**Toxoplasma gondii Uncharacterized protein (TGGT1_225690) [S7UXE2]**

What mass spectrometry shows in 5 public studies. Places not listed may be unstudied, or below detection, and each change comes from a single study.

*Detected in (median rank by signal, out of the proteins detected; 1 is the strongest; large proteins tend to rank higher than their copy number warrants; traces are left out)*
tachyzoites  no. 720 of 4400 (3 studies, 290 to 940)
cultured cells  no. 830 of 2600 (1 study)

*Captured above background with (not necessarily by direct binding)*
TgTEP-TurboID vs wild type, 30 min biotin [streptavidin pull-downs of biotinylated proteins from Toxoplasma gondii RH tachyzoites]: quantified only in TgTEP-TurboID 30 min (n=3)